**Proteome changes after dTAG-13-induced degradation of PPP2CA in human HEK293 cells**

HEK293 cells carrying an endogenous dTAG knock-in on PPP2CA, the catalytic subunit of protein phosphatase 2A, were treated with dTAG-13 or with DMSO vehicle. dTAG-13 is a bifunctional degrader that binds the mutant FKBP12 tag and recruits the cereblon E3 ligase, so the tagged protein is ubiquitylated and destroyed by the proteasome. Whole-cell lysates were compared to see what follows acute loss of the PP2A catalytic subunit.

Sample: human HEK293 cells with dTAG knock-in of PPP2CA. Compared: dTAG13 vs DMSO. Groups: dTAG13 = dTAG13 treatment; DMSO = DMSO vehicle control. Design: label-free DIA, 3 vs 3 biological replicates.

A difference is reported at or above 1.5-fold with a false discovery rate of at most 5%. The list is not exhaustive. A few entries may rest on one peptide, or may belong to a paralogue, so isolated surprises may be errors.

Of 8970 proteins tested, 7 were higher and 4 lower in “dTAG13” than in “DMSO”.

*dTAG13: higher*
- H1-4 (Histone H1.4); 2.7-fold
- SGO2 (Shugoshin 2); 1.7-fold
- AURKA (Aurora kinase A); 1.6-fold
- TPX2 (Targeting protein for Xklp2); 1.6-fold
- KIFC1 (Kinesin-like protein KIFC1); 1.6-fold
- PLK1 (Serine/threonine-protein kinase PLK1); 1.6-fold

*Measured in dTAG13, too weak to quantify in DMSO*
- CHMP1A (Charged multivesicular body protein 1a); 3/3 replicates

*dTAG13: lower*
- PPP2R5D (Serine/threonine-protein phosphatase 2A 56 kDa regulatory subunit delta isoform); 2.1-fold
- PPP2R5C/PPP2R5D (Serine/threonine-protein phosphatase 2A 56 kDa regulatory subunit gamma isoform); 2-fold
- PPP2CA/PPP2CB (Serine/threonine-protein phosphatase 2A catalytic subunit alpha isoform); 1.9-fold
- PPP2R5E (Serine/threonine-protein phosphatase 2A 56 kDa regulatory subunit epsilon isoform); 1.9-fold

Besides the tagged catalytic subunit itself, the B56-family regulatory subunits PPP2R5C, PPP2R5D and PPP2R5E fall by about twofold, consistent with regulatory subunits being destabilised when their catalytic partner is lost. On the other side, several mitotic regulators rise modestly, including AURKA, TPX2, PLK1, KIFC1 and SGO2, proteins whose activity or localisation PP2A-B56 is known to oppose. The catalytic subunit is quantified partly from peptides shared with PPP2CB, so its fall may understate the loss of PPP2CA itself, and the few proteins seen only after treatment rest on limited evidence.